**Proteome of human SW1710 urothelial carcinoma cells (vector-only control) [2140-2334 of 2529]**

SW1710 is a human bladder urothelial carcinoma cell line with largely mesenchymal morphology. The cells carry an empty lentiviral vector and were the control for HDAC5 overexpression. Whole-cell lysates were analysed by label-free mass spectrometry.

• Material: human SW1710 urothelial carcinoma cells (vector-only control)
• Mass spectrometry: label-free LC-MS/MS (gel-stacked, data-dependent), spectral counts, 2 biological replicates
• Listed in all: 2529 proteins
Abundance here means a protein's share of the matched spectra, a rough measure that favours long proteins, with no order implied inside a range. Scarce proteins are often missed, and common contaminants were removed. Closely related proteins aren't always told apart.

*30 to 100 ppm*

| gene | protein id | name |
| --- | --- | --- |
| ABCB7 | O75027 | Iron-sulfur clusters transporter ABCB7, mitochondrial |
| ABCC1 | P33527 | Multidrug resistance-associated protein 1 |
| ACTBL2 | Q562R1 | Beta-actin-like protein 2 |
| ACTL6A | O96019 | Actin-like protein 6A |
| ADAM17 | P78536 | Disintegrin and metalloproteinase domain-containing protein 17 |
| AKR7A2 | O43488 | Aflatoxin B1 aldehyde reductase member 2 |
| APPL1 | Q9UKG1 | DCC-interacting protein 13-alpha |
| ARFGEF1 | Q9Y6D6 | Brefeldin A-inhibited guanine nucleotide-exchange protein 1 |
| ARHGEF1 | Q92888 | Rho guanine nucleotide exchange factor 1 |
| ATP2C1 | P98194 | Calcium-transporting ATPase type 2C member 1 |
| B3GALT5 | Q9Y2C3 | Beta-1,3-galactosyltransferase 5 |
| BAZ1B | Q9UIG0 | Tyrosine-protein kinase BAZ1B |
| BDH2 | Q9BUT1 | Dehydrogenase/reductase SDR family member 6 |
| BID | P55957 | BH3-interacting domain death agonist |
| BPNT2 | Q9NX62 | Golgi-resident adenosine 3',5'-bisphosphate 3'-phosphatase |
| BRD4 | O60885 | Bromodomain-containing protein 4 |
| BTN3A3 | O00478 | Butyrophilin subfamily 3 member A3 |
| CA2 | P00918 | Carbonic anhydrase 2 |
| CASK | O14936 | Peripheral plasma membrane protein CASK |
| CAST | P20810 | Calpastatin |
| CCDC22 | O60826 | Coiled-coil domain-containing protein 22 |
| CDK13 | Q14004 | Cyclin-dependent kinase 13 |
| CDK5RAP1 | Q96SZ6 | Mitochondrial tRNA methylthiotransferase CDK5RAP1 |
| CELF1 | Q92879 | CUGBP Elav-like family member 1 |
| CISD2 | Q8N5K1 | CDGSH iron-sulfur domain-containing protein 2 |
| CLCC1 | Q96S66 | Chloride channel CLIC-like protein 1 |
| CNOT11 | Q9UKZ1 | CCR4-NOT transcription complex subunit 11 |
| COASY | Q13057 | Bifunctional coenzyme A synthase |
| COG7 | P83436 | Conserved oligomeric Golgi complex subunit 7 |
| COMMD4 | Q9H0A8 | COMM domain-containing protein 4 |
| CRAT | P43155 | Carnitine O-acetyltransferase |
| CTR9 | Q6PD62 | RNA polymerase-associated protein CTR9 homolog |
| DECR2 | Q9NUI1 | Peroxisomal 2,4-dienoyl-CoA reductase [(3E)-enoyl-CoA-producing] |
| DHRS7B | Q6IAN0 | Dehydrogenase/reductase SDR family member 7B |
| DNAAF10 | Q96MX6 | Dynein axonemal assembly factor 10 |
| DNAJB6 | O75190 | DnaJ homolog subfamily B member 6 |
| DPY30 | Q9C005 | Protein dpy-30 homolog |
| DYNLL1 | P63167 | Dynein light chain 1, cytoplasmic |
| EFL1 | Q7Z2Z2 | Elongation factor-like GTPase 1 |
| ERBIN | Q96RT1 | Erbin |
| ERC1 | Q8IUD2 | ELKS/Rab6-interacting/CAST family member 1 |
| ERGIC1 | Q969X5 | Endoplasmic reticulum-Golgi intermediate compartment protein 1 |
| ETV6 | P41212 | Transcription factor ETV6 |
| FAHD2A | Q96GK7 | Oxaloacetate tautomerase FAHD2A, mitochondrial |
| FAM98B | Q52LJ0 | Protein FAM98B |
| FHOD1 | Q9Y613 | FH1/FH2 domain-containing protein 1 |
| FKBP15 | Q5T1M5 | FK506-binding protein 15 |
| FKBP8 | Q14318 | Peptidyl-prolyl cis-trans isomerase FKBP8 |
| FOXRED1 | Q96CU9 | FAD-dependent oxidoreductase domain-containing protein 1 |
| GPT2 | Q8TD30 | Alanine aminotransferase 2 |
| GRSF1 | Q12849 | G-rich sequence factor 1 |
| GSK3A | P49840 | Glycogen synthase kinase-3 alpha |
| H1-10 | Q92522 | Histone H1.10 |
| HERC3 | Q15034 | Probable E3 ubiquitin-protein ligase HERC3 |
| HINT2 | Q9BX68 | Adenosine 5'-monophosphoramidase HINT2 |
| HM13 | Q8TCT9 | Signal peptide peptidase |
| HMOX1 | P09601 | Heme oxygenase 1 |
| HPCAL1 | P37235 | Hippocalcin-like protein 1 |
| HSF1 | Q00613 | Heat shock factor protein 1 |
| HTT | P42858 | Huntingtin |
| IAH1 | Q2TAA2 | Isoamyl acetate-hydrolyzing esterase 1 homolog |
| IFT27 | Q9BW83 | Intraflagellar transport protein 27 homolog |
| INPPL1 | O15357 | Phosphatidylinositol 3,4,5-trisphosphate 5-phosphatase 2 |
| INTS1 | Q8N201 | Integrator complex subunit 1 |
| INTS6 | Q9UL03 | Integrator complex subunit 6 |
| ITGB5 | P18084 | Integrin beta-5 |
| ITPR2 | Q14571 | Inositol 1,4,5-trisphosphate-gated calcium channel ITPR2 |
| JAG1 | P78504 | Protein jagged-1 |
| KLC4 | Q9NSK0 | Kinesin light chain 4 |
| LGALS3 | P17931 | Galectin-3 |
| LIG1 | P18858 | DNA ligase 1 |
| LSM1 | O15116 | U6 snRNA-associated Sm-like protein LSm1 |
| LSM3 | P62310 | U6 snRNA-associated Sm-like protein LSm3 |
| MAGED2 | Q9UNF1 | Melanoma-associated antigen D2 |
| MAL2 | Q969L2 | Protein MAL2 |
| MAP2K2 | P36507 | Dual specificity mitogen-activated protein kinase kinase 2 |
| MICU2 | Q8IYU8 | Calcium uptake protein 2, mitochondrial |
| MRPL17 | Q9NRX2 | Large ribosomal subunit protein bL17m |
| MRPL48 | Q96GC5 | Large ribosomal subunit protein mL48 |
| MRPL58 | Q14197 | Large ribosomal subunit protein mL62 |
| MRPS31 | Q92665 | Small ribosomal subunit protein mS31 |
| MSI2 | Q96DH6 | RNA-binding protein Musashi homolog 2 |
| MT-CO2 | P00403 | Cytochrome c oxidase subunit 2 |
| MTAP | Q13126 | S-methyl-5'-thioadenosine phosphorylase |
| MTCL1 | Q9Y4B5 | Microtubule cross-linking factor 1 |
| MTFP1 | Q9UDX5 | Mitochondrial fission process protein 1 |
| MYADM | Q96S97 | Myeloid-associated differentiation marker |
| MYO9B | Q13459 | Unconventional myosin-IXb |
| NACC1 | Q96RE7 | Nucleus accumbens-associated protein 1 |
| NCS1 | P62166 | Neuronal calcium sensor 1 |
| NELFA | Q9H3P2 | Negative elongation factor A |
| NELFB | Q8WX92 | Negative elongation factor B |
| NES | P48681 | Nestin |
| NFKB2 | Q00653 | Nuclear factor NF-kappa-B p100 subunit |
| NHLRC2 | Q8NBF2 | NHL repeat-containing protein 2 |
| NPTN | Q9Y639 | Neuroplastin |
| NRM | Q8IXM6 | Nurim |
| NT5DC2 | Q9H857 | 5'-nucleotidase domain-containing protein 2 |
| NUDT9 | Q9BW91 | ADP-ribose pyrophosphatase, mitochondrial |
| NXF1 | Q9UBU9 | Nuclear RNA export factor 1 |
| OGFOD1 | Q8N543 | Prolyl 3-hydroxylase OGFOD1 |
| PAFAH1B3 | Q15102 | Platelet-activating factor acetylhydrolase IB subunit alpha1 |
| PALS1 | Q8N3R9 | Protein PALS1 |
| PCCB | P05166 | Propionyl-CoA carboxylase beta chain, mitochondrial |
| PCMT1 | P22061 | Protein-L-isoaspartate(D-aspartate) O-methyltransferase |
| PDF | Q9HBH1 | Peptide deformylase, mitochondrial |
| PFN2 | P35080 | Profilin-2 |
| PGM3 | O95394 | Phosphoacetylglucosamine mutase |
| PMM2 | O15305 | Phosphomannomutase 2 |
| PNO1 | Q9NRX1 | RNA-binding protein PNO1 |
| POLR2E | P19388 | DNA-directed RNA polymerases I, II, and III subunit RPABC1 |
| PPIF | P30405 | Peptidyl-prolyl cis-trans isomerase F, mitochondrial |
| PPOX | P50336 | Protoporphyrinogen oxidase |
| PRKAA1 | Q13131 | 5'-AMP-activated protein kinase catalytic subunit alpha-1 |
| PSMG3 | Q9BT73 | Proteasome assembly chaperone 3 |
| PTPRJ | Q12913 | Receptor-type tyrosine-protein phosphatase eta |
| RAB5A | P20339 | Ras-related protein Rab-5A |
| RAD23A | P54725 | UV excision repair protein RAD23 homolog A |
| RBM42 | Q9BTD8 | RNA-binding protein 42 |
| RHOB | P62745 | Rho-related GTP-binding protein RhoB |
| RHOG | P84095 | Rho-related GTP-binding protein RhoG |
| RNMT | O43148 | mRNA cap guanine-N(7) methyltransferase |
| RPL36A | P83881 | Large ribosomal subunit protein eL42 |
| RPS29 | P62273 | Small ribosomal subunit protein uS14 |
| RPS6KA1 | Q15418 | Ribosomal protein S6 kinase alpha-1 |
| RPS6KA3 | P51812 | Ribosomal protein S6 kinase alpha-3 |
| RRM2 | P31350 | Ribonucleoside-diphosphate reductase subunit M2 |
| RSL1D1 | O76021 | Ribosomal L1 domain-containing protein 1 |
| S100A11 | P31949 | Protein S100-A11 |
| S100A16 | Q96FQ6 | Protein S100-A16 |
| SCD | O00767 | Stearoyl-CoA desaturase |
| SEC62 | Q99442 | Translocation protein SEC62 |
| SERINC1 | Q9NRX5 | Serine incorporator 1 |
| SH3GL1 | Q99961 | Endophilin-A2 |
| SH3GLB1 | Q9Y371 | Endophilin-B1 |
| SHOC2 | Q9UQ13 | Leucine-rich repeat protein SHOC-2 |
| SIRT3 | Q9NTG7 | NAD-dependent protein deacetylase sirtuin-3, mitochondrial |
| SIRT5 | Q9NXA8 | NAD-dependent protein deacylase sirtuin-5, mitochondrial |
| SLC25A1 | P53007 | Tricarboxylate transport protein, mitochondrial |
| SLC25A15 | Q9Y619 | Mitochondrial ornithine transporter 1 |
| SLC44A1 | Q8WWI5 | Choline transporter-like protein 1 |
| SMARCA1 | P28370 | SWI/SNF-related matrix-associated actin-dependent regulator of chromatin subfamily A member 1 |
| SMG8 | Q8ND04 | Nonsense-mediated mRNA decay factor SMG8 |
| SMNDC1 | O75940 | Survival of motor neuron-related-splicing factor 30 |
| SNRPB2 | P08579 | U2 small nuclear ribonucleoprotein B'' |
| SNX27 | Q96L92 | Sorting nexin-27 |
| SPCS2 | Q15005 | Signal peptidase complex subunit 2 |
| SPR | P35270 | Sepiapterin reductase |
| SRP54 | P61011 | Signal recognition particle subunit SRP54 |
| SRSF11 | Q05519 | Serine/arginine-rich splicing factor 11 |
| STAM | Q92783 | Signal transducing adapter molecule 1 |
| STAU1 | O95793 | Double-stranded RNA-binding protein Staufen homolog 1 |
| STIM1 | Q13586 | Stromal interaction molecule 1 |
| STX3 | Q13277 | Syntaxin-3 |
| TES | Q9UGI8 | Testin |
| THOP1 | P52888 | Thimet oligopeptidase |
| TIMMDC1 | Q9NPL8 | Complex I assembly factor TIMMDC1, mitochondrial |
| TIPRL | O75663 | TIP41-like protein |
| TM9SF1 | O15321 | Transmembrane 9 superfamily member 1 |
| TMBIM1 | Q969X1 | Protein lifeguard 3 |
| TMED2 | Q15363 | Transmembrane emp24 domain-containing protein 2 |
| TMEM65 | Q6PI78 | Transmembrane protein 65 |
| TMLHE | Q9NVH6 | Trimethyllysine dioxygenase, mitochondrial |
| TMTC3 | Q6ZXV5 | Protein O-mannosyl-transferase TMTC3 |
| TOP1 | P11387 | DNA topoisomerase 1 |
| TOP2B | Q02880 | DNA topoisomerase 2-beta |
| TPD52L1 | Q16890 | Tumor protein D53 |
| TRIM32 | Q13049 | E3 ubiquitin-protein ligase TRIM32 |
| TRIP6 | Q15654 | Thyroid receptor-interacting protein 6 |
| TRMT112 | Q9UI30 | Multifunctional methyltransferase subunit TRM112-like protein |
| TRRAP | Q9Y4A5 | Transformation/transcription domain-associated protein |
| TSG101 | Q99816 | Tumor susceptibility gene 101 protein |
| TSPAN6 | O43657 | Tetraspanin-6 |
| TTI1 | O43156 | TELO2-interacting protein 1 homolog |
| TUBB2B | Q9BVA1 | Tubulin beta-2B chain |
| TUBGCP2 | Q9BSJ2 | Gamma-tubulin complex component 2 |
| UAP1 | Q16222 | UDP-N-acetylhexosamine pyrophosphorylase |
| UBE2L3 | P68036 | Ubiquitin-conjugating enzyme E2 L3 |
| UBE3A | Q05086 | Ubiquitin-protein ligase E3A |
| UBE4B | O95155 | Ubiquitin conjugation factor E4 B |
| UBQLN4 | Q9NRR5 | Ubiquilin-4 |
| UBXN7 | O94888 | UBX domain-containing protein 7 |
| UTP6 | Q9NYH9 | U3 small nucleolar RNA-associated protein 6 homolog |
| VPS37B | Q9H9H4 | Vacuolar protein sorting-associated protein 37B |
| VTA1 | Q9NP79 | Vacuolar protein sorting-associated protein VTA1 homolog |
| WARS2 | Q9UGM6 | Tryptophan--tRNA ligase, mitochondrial |
| WBP11 | Q9Y2W2 | WW domain-binding protein 11 |
| WDR33 | Q9C0J8 | pre-mRNA 3' end processing protein WDR33 |
| WDR74 | Q6RFH5 | WD repeat-containing protein 74 |
| WRAP53 | Q9BUR4 | Telomerase Cajal body protein 1 |
| XAB2 | Q9HCS7 | Pre-mRNA-splicing factor SYF1 |
| ZC3H15 | Q8WU90 | Zinc finger CCCH domain-containing protein 15 |
| ZC3H18 | Q86VM9 | Zinc finger CCCH domain-containing protein 18 |
| ZC3HC1 | Q86WB0 | Zinc finger C3HC-type protein 1 |
| ZDHHC5 | Q9C0B5 | Palmitoyltransferase ZDHHC5 |